**Interaction partners of N-terminally truncated FLAG-DIDO1 in human HEK293T cells**

DIDO1 is the shortest of the three DIDO isoforms and carries an N-terminal region with a PHD finger but lacks the SPOC domain found in DIDO3. In this experiment, a DIDO1 construct lacking its N-terminal region (ΔN) was transiently overexpressed with a 3xFLAG tag in HEK293T cells and pulled down with anti-FLAG beads. Its partners were compared with an empty-vector pull-down.

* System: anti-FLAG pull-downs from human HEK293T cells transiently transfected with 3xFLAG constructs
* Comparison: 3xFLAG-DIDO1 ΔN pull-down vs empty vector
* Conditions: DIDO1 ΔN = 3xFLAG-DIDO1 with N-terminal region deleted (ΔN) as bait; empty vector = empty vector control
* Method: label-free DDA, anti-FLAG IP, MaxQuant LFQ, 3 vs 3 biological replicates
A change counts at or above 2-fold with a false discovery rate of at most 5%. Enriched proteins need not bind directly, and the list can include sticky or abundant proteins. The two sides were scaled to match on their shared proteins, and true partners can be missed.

Of 831 proteins compared, 23 were enriched.

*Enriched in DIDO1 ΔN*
* DIDO3_exon3	1200x, 3/3 agree, q=9e-05
* HCFC1 Host cell factor 1	130x, 3/3 agree, q=6e-06
* ZNF768 Zinc finger protein 768	65x, 3/3 agree, q=6e-06
* HSPA9 Stress-70 protein, mitochondrial	54x, 3/3 agree, q=1e-08
* HSPA8 Heat shock cognate 71 kDa protein	7.2x, 3/3 agree, q=5e-07
* HSPA4 Heat shock 70 kDa protein 4	6.9x, 3/3 agree, q=5e-07
* HSPA1B/HSPA1A Heat shock 70 kDa protein 1B	6.3x, 3/3 agree, q=3e-06
* HSPA4L Heat shock 70 kDa protein 4L	5.6x, 3/3 agree, q=2e-06
* HSPA5 Endoplasmic reticulum chaperone BiP	5.1x, 3/3 agree, q=4e-06
* HSPH1 Heat shock protein 105 kDa	4.8x, 3/3 agree, q=1e-06
* STEEP1 STING ER exit protein	3.6x, 3/3 agree, q=0.0003
* PRDX4 Peroxiredoxin-4	3.3x, 3/3 agree, q=0.0007
* OGT UDP-N-acetylglucosamine--peptide N-acetylglucosaminyltransferase 110 kDa subunit	2.9x, 3/3 agree, q=0.005
* PHF3 PHD finger protein 3	2.2x, 3/3 agree, q=0.01
* PRDX2 Peroxiredoxin-2	2.2x, 3/3 agree, q=0.001
* PHGDH D-3-phosphoglycerate dehydrogenase	2.1x, 3/3 agree, q=0.0002
* NME2/NME2P1 Nucleoside diphosphate kinase B	2.1x, 3/3 agree, q=0.0009

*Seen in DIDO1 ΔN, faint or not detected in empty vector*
* HCFC2 Host cell factor 2	3/3 replicates
* GRPEL1 GrpE protein homolog 1, mitochondrial	3/3 replicates
* ZNF706 Zinc finger protein 706	3/3 replicates
* VAT1 Synaptic vesicle membrane protein VAT-1 homolog	3/3 replicates
* USP11 Ubiquitin carboxyl-terminal hydrolase 11	3/3 replicates
* ZNF784 Zinc finger protein 784	3/3 replicates

Histones are not among the enriched proteins for this truncated bait. The enriched set is small and centres on host cell factor 1, zinc finger proteins ZNF768 and ZNF706, and a cluster of HSP70-family chaperones that probably bind the overexpressed protein. The DIDO3 paralogue PHF3 shows a modest enrichment.